# Oryza sativa Flavonoid 3'-monooxygenase CYP75B4 (CYP75B4)

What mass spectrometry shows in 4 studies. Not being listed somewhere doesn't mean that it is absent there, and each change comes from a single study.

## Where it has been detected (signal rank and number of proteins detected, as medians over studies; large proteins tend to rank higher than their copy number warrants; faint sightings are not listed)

- leaf	rank 1800 of 7500 (3 studies, 460 to 1800)
- leaf (Oryza sativa with Magnaporthe oryzae)	rank 1100 of 2300 (1 study)
- shoot	rank 1700 of 4300 (1 study)
- shoot (Oryza sativa with Rhizoctonia solani)	rank 2100 of 4300 (1 study)

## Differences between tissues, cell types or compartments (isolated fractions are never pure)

- Oryza sativa; seed vs leaf: 4.4x lower (n=3)